# Homo sapiens rRNA methyltransferase 1, mitochondrial (MRM1) (entries 1 to 158 of 316)

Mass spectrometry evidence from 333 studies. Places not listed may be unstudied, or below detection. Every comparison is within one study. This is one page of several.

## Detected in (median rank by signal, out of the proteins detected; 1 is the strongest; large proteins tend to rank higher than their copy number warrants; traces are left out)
memory T cells | #340 of 5500 (1 study)
prostate tumor orthograft (Homo sapiens with Mus musculus) | #460 of 2700 (1 study)
jejunal enterocytes | #910 of 6200 (1 study)
AMO-1 cells | #850 of 5300 (1 study)
prostate cancer organoids | #1200 of 7100 (1 study)
jejunal mucosa | #1200 of 6400 (1 study)
PL45 cells | #800 of 2500 (1 study)
naive T cells | #1600 of 5400 (1 study)
Ramos cells | #1800 of 6600 (3 studies, 1600 to 2700)
OE33 cells | #1700 of 5500 (1 study)
T47D cells | #1800 of 5900 (3 studies, 1300 to 3600)
KM12 cells | #2100 of 6700 (1 study)
lymphoma cell lines | #2500 of 9100 (1 study)
skull | #1600 of 3300 (1 study)
T cells | #2000 of 4100 (2 studies, 1400 to 2600)
VL-17A cells | #2400 of 6100 (1 study)
SW1463 cells | #2900 of 8600 (1 study)
HL-60 cells | #2400 of 5700 (3 studies, 1700 to 3800)
jejunal enteroids | #2600 of 6700 (1 study)
EBC-1 cells | #2700 of 7100 (1 study)
LPS141 cells | #2700 of 6600 (1 study)
KMS-34 cells | #2200 of 4700 (1 study)
JHOC-5 cells | #2700 of 6900 (2 studies, 2500 to 3000)
PSN1 cells | #3100 of 8900 (1 study)
pancreatic cancer cells | #2600 of 5900 (2 studies, 2500 to 2600)
HaCaT cells | #3100 of 8400 (3 studies, 2800 to 4000)
H441 cells | #3000 of 7700 (2 studies, 2800 to 3100)
A549-ACE2 cells (Homo sapiens with Severe acute respiratory syndrome-related coronavirus) | #2600 of 5700 (1 study)
HT-29 cells | #3100 of 8300 (4 studies, 2700 to 4100)
OCI-AML2 cells | #2500 of 5200 (2 studies, 1800 to 3100)
HSC-6 cells | #2000 of 3200 (1 study)
LS1034 cells | #3100 of 7900 (1 study)
A375R cells | #2700 of 5600 (1 study)
CD4+ T cells | #3200 of 7700 (2 studies, 1700 to 4600)
HepG2 cells | #3100 of 7400 (14 studies, middle half 2600 to 3700)
AML blasts | #2800 of 5800 (2 studies, 2100 to 3400)
HaCaT cells (Homo sapiens with Human alphaherpesvirus 1) | #2800 of 5800 (1 study)
OV231 cells | #3200 of 7200 (1 study)
U2OS cells | #3100 of 7000 (10 studies, middle half 2600 to 3500)
HEL cells | #2800 of 5500 (1 study)
BT-474 cells | #3300 of 7700 (2 studies, 2200 to 4500)
SIG-M5 cells | #2900 of 5800 (1 study)
Flp-In T-REx 293 cells | #3500 of 8300 (1 study)
A549 cells | #3200 of 6900 (19 studies, middle half 2500 to 3600)
PEO1 cells | #3000 of 6300 (1 study)
SK-N-BE(2) cells | #3100 of 6600 (2 studies, 2900 to 3300)
SNU-C5 cells (Homo sapiens with Escherichia coli) | #3600 of 9100 (1 study)
proximal tubular epithelial cells | #3100 of 6400 (1 study)
A549-ACE2 cells | #3000 of 6000 (2 studies, 2200 to 3800)
MD55A3 cells | #3400 of 7700 (1 study)
A549 cells (Homo sapiens with Influenza A virus) | #3600 of 8600 (3 studies, 2900 to 4000)
A549 cells (Homo sapiens with Severe acute respiratory syndrome coronavirus 2) | #3000 of 6000 (2 studies, 2400 to 3700)
DU145 cells | #3100 of 6200 (2 studies, 2300 to 3800)
Caco-2 cells (Homo sapiens with Severe acute respiratory syndrome coronavirus 2) | #2600 of 4500 (1 study)
SK-N-BE(2) cells (Homo sapiens with Human alphaherpesvirus 3) | #2900 of 5600 (1 study)
SNU-C5 cells | #3500 of 8000 (1 study)
BE(2)-C cells | #3400 of 7400 (1 study)
KG-1 cells | #3100 of 6000 (1 study)
Calu-3 cells | #3400 of 7400 (2 studies, 3200 to 3600)
blastocyst | #3000 of 5800 (1 study)
Hep3B2.1-7 cells | #3200 of 6600 (1 study)
adrenal gland | #3300 of 6900 (2 studies, 3100 to 3600)
HMy2.C1R cells | #3500 of 7700 (1 study)
EGI-1 cells | #3100 of 5800 (1 study)
peripheral blood leukemia cells | #3000 of 5600 (2 studies, 2600 to 3400)
THP-1 macrophages | #3000 of 5500 (1 study)
colon cancer cells | #3200 of 6100 (1 study)
K562 cells | #3300 of 6500 (16 studies, middle half 2800 to 3500)
LS180 cells | #4200 of 11000 (1 study)
JeKo-1 cells | #3000 of 5500 (1 study)
A549-ACE2 cells (Homo sapiens with Severe acute respiratory syndrome coronavirus 2) | #3200 of 6000 (2 studies, 2500 to 3800)
HAP1 cells | #3500 of 7100 (7 studies, 1700 to 5000)
SNU-423 cells | #3300 of 6600 (1 study)
ML-2 cells | #3200 of 5800 (1 study)
Calu-3 cells (Homo sapiens with Severe acute respiratory syndrome coronavirus 2) | #3600 of 7500 (2 studies, 3300 to 3900)
KM12SM cells | #3400 of 6700 (1 study)
MV4-11 cells | #3900 of 8400 (2 studies, 3600 to 4100)
A2780 cells | #3700 of 7600 (2 studies, 3300 to 4100)
VCaP cells | #3400 of 6300 (2 studies, 3200 to 3600)
SK-BR-3 cells | #3200 of 5600 (1 study)
urothelial cells (Homo sapiens with BK polyomavirus) | #3700 of 7500 (1 study)
renal proximal tubular epithelial cells | #3700 of 7500 (1 study)
N/TERT-1 keratinocytes | #3600 of 6900 (1 study)
U-87 MG cells | #3800 of 7900 (2 studies, 2500 to 5200)
SH-SY5Y cells | #4100 of 8900 (6 studies, 2800 to 4500)
SUM159PT cells | #3400 of 6000 (4 studies, 2300 to 3900)
SKOV3-IP1 cells | #3500 of 6300 (1 study)
TT cells | #3900 of 8100 (1 study)
patient-derived tumoroids | #3500 of 6600 (1 study)
HMC3 cells | #3900 of 8100 (2 studies, 3100 to 4700)
A549 cells (Homo sapiens with Simian adenovirus Y25 with Severe acute respiratory syndrome coronavirus 2) | #3500 of 6400 (1 study)
brain | #3500 of 6300 (1 study)
HFFF2 cells (Homo sapiens with Human betaherpesvirus 5) | #3600 of 6800 (1 study)
H460 cells | #3500 of 6500 (1 study)
peripheral blood AML blasts | #3300 of 5500 (1 study)
NCI-H292 cells | #3400 of 6000 (1 study)
22Rv1 cells | #3400 of 6000 (4 studies, 2900 to 4100)
A375 cells | #3700 of 6800 (7 studies, 2500 to 4100)
OVCAR-3 cells | #4200 of 8700 (2 studies, 3800 to 4500)
giant cell tumor of bone cells | #3800 of 7000 (1 study)
NCI-H660 cells | #4400 of 9500 (1 study)
colon organoids | #3900 of 7500 (1 study)
prostate cancer cells | #4100 of 8400 (2 studies, 2300 to 5900)
NB4 cells | #3500 of 6000 (1 study)
MDA-MB-231-LM2 cells | #3400 of 5600 (1 study)
1BR3-hTERT cells | #3900 of 7400 (1 study)
urothelial cells | #3900 of 7500 (1 study)
RCC4 cells | #3600 of 6300 (1 study)
Kasumi-1 cells | #3300 of 5200 (2 studies, 2700 to 3800)
HFFF-TERT fibroblasts (Homo sapiens with Human betaherpesvirus 5) | #4000 of 7800 (1 study)
SU.86.86 cells | #4100 of 7900 (1 study)
LNCaP AI cells | #3800 of 6700 (1 study)
CD34+ hematopoietic stem/progenitor cells | #3800 of 7000 (1 study)
HT-1080 cells | #4200 of 8200 (3 studies, 3300 to 4200)
SK-MEL-2 cells | #3700 of 6600 (1 study)
SW480 cells | #3400 of 5500 (2 studies, 3100 to 3700)
SD-1 cells | #3500 of 5700 (1 study)
renal proximal tubular epithelial cells (Homo sapiens with BK polyomavirus) | #4000 of 7500 (1 study)
HEL92.1.7 cells | #3500 of 5800 (1 study)
SK-N-SH cells (Homo sapiens with Severe acute respiratory syndrome coronavirus 2) | #3200 of 4600 (1 study)
PLB-985 cells | #3600 of 5900 (1 study)
NCI-H2030 cells | #3500 of 5600 (2 studies, 3000 to 4000)
OECM-1 cells | #3800 of 6700 (1 study)
leukemic stem/progenitor cells | #4100 of 7800 (1 study)
OCI-AML3 cells | #3600 of 6000 (1 study)
Jurkat cells | #4100 of 7500 (7 studies, 1300 to 5100)
HCT116 cells | #3900 of 6700 (16 studies, middle half 3300 to 4100)
mobilized peripheral blood CD34+ cells | #4300 of 8300 (1 study)
Huh7 cells (Homo sapiens with MERS coronavirus) | #3900 of 6900 (1 study)
SKM-1 cells | #3600 of 6000 (1 study)
U937 cells | #3800 of 6400 (3 studies, 3300 to 4900)
MIA PaCa-2 cells | #4200 of 7700 (2 studies, 4100 to 4200)
SK-MEL-28 cells | #5000 of 11000 (1 study)
Panc 10.05 cells | #3500 of 5500 (1 study)
glioma stem cells | #4400 of 8500 (2 studies, 4000 to 4900)
MDA-MB-468 cells | #4300 of 8200 (2 studies, 3500 to 5200)
Caco-2 cells | #3600 of 5700 (2 studies, 2600 to 4700)
Panc-1 cells | #4300 of 7800 (3 studies, 3500 to 4600)
U1 cells (Homo sapiens with Human immunodeficiency virus 1) | #3900 of 6400 (1 study)
1321N1 cells | #5100 of 11000 (1 study)
A549 cells (Homo sapiens with Human adenovirus C serotype 5) | #3700 of 5600 (1 study)
MM.1S cells | #3900 of 6400 (6 studies, 1200 to 5700)
MDA-MB-231 cells | #4000 of 6600 (9 studies, middle half 3400 to 4700)
glioblastoma cells | #4100 of 6900 (2 studies, 1700 to 6500)
embryonic stem cells | #4200 of 7200 (3 studies, 3500 to 5800)
Merkel cell carcinoma xenograft tumor (Homo sapiens with Mus musculus) | #5100 of 11000 (1 study)
germinal vesicle oocytes | #3900 of 6000 (1 study)
gastric cancer cell lines | #4300 of 7500 (1 study)
MCF10A cells | #4000 of 6300 (3 studies, 3200 to 5600)
A431 cells | #4500 of 8000 (2 studies, 3400 to 5600)
SK-MEL-147 cells | #4500 of 8000 (1 study)
MEG-01 cells | #4300 of 7300 (2 studies, 4200 to 4400)
colon goblet cells | #4200 of 6800 (1 study)
pluripotent stem cells | #3800 of 5600 (1 study)
colorectal tumor | #4500 of 8000 (2 studies, 3400 to 5700)
NCI-H1975 cells | #4500 of 7900 (1 study)
cancer cell lines | #4100 of 6600 (1 study)
RC-K8 cells | #4500 of 7800 (1 study)